Title: leuB 3-isopropylmalate dehydrogenase in Pseudomonas putida [Q88LE5]

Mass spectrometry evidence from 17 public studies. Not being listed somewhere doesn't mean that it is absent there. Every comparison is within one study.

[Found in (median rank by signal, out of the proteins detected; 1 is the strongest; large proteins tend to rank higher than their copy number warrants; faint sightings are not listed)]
• cultured cells  no. 230 of 2000 (16 studies, middle half 170 to 300)

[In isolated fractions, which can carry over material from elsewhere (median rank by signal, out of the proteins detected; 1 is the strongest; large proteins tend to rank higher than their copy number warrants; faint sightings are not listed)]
• cultured cells, membranes  no. 460 of 2400 (1 study)

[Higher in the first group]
• cells of engineered Pseudomonas putida KT2440 strains | high sugar mixture vs glucose minimal medium, evolved strain LSM1 | 2.9x (n=4)

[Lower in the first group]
• Pseudomonas putida KT2440 engineered strain 2595 | 48 h vs 8 h in deepwell plates | 2x (n=3)
• Pseudomonas putida KT2440 cells | 50 uM PQQ vs DMSO, start-phase culture | 2.3x (n=4)